== Saccharomyces cerevisiae 26S proteasome regulatory subunit RPN7 (RPN7) ==

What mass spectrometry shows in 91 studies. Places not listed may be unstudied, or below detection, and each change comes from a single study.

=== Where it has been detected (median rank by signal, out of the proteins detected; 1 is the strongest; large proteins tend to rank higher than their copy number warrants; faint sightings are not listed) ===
- meiotic cells; no. 380 of 2600 (1 study)
- cultured cells; no. 620 of 3000 (85 studies, middle half 510 to 750)
- colonies; no. 770 of 2500 (1 study)

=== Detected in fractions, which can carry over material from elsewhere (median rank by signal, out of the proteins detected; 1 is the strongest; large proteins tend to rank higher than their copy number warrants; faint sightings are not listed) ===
- cultured cells, cytosol; no. 420 of 2600 (1 study)
- cultured cells, ribosomes; no. 380 of 1900 (1 study)
- cultured cells, insoluble fraction; no. 560 of 3000 (2 studies, 530 to 590)
- cultured cells, 1,000 g pellet; no. 840 of 3900 (1 study)
- cultured cells, chromatin; no. 1000 of 4300 (2 studies, 990 to 1000)
- cultured cells, 3,000 g pellet; no. 1000 of 3900 (1 study)
- cultured cells, crude membranes; no. 970 of 3500 (1 study)
- cultured cells, 6,000 g pellet; no. 1100 of 4000 (1 study)
- cultured cells, nucleus; no. 1000 of 3400 (1 study)

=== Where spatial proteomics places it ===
- proteasome (UniProt gives nucleus); yeast cells

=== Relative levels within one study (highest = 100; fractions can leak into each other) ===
- fractions of cultured cells: whole 100, crude membranes 59, ER membranes, Rtn1 immunoisolation 58, carbonate-washed membranes 41
- fractions of cultured cells: cytosol 100, 1,000 g pellet 57, 3,000 g pellet 49, 6,000 g pellet 40, down to 78,000 g pellet 24

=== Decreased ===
- wild-type Saccharomyces cerevisiae cells grown in SCD medium; rpn4 deletion vs wild type, both untreated: 1.5-fold (n=4)

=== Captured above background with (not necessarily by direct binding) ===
- anti-V5 pull-downs of V5-Pdr3 from W303 yeast cells vs anti-V5 pull-downs from W303 yeast cells (no V5 tag control); V5-Pdr3 pull-down vs untagged control, both under import stress: 2.9-fold (n=2)

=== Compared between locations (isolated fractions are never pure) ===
- high-speed sedimentation fractions of cross-linked lysate of Saccharomyces cerevisiae cells expressing Myc-tagged Tpk3; pellet vs supernatant fraction, unstressed: 7.8-fold lower (n=3)
- Saccharomyces cerevisiae cells expressing Elo3 bait grown in SCD complete medium; Elo3-isolated ER membranes vs whole cell lysate: 1.3-fold lower (n=3)
- Saccharomyces cerevisiae cells expressing Rtn1 bait grown in SCD complete medium; Rtn1-isolated ER membranes vs whole cell lysate: 1.5-fold lower (n=3)